TGGT1_300260, threonine--tRNA ligase, Toxoplasma gondii

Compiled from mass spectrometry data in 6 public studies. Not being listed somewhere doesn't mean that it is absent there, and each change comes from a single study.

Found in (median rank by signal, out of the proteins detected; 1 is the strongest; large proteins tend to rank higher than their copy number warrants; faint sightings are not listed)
  tachyzoites [#140 of 4400 (3 studies, 50 to 190)]
  cultured cells [#160 of 2600 (1 study)]

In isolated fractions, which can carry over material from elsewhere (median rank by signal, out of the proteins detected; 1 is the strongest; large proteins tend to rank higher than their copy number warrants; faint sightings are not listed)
  tachyzoites, exosomes [#38 of 320 (1 study)]

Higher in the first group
  cultured human cells; Toxoplasma gondii infection vs uninfected: quantified only in infected (n=6)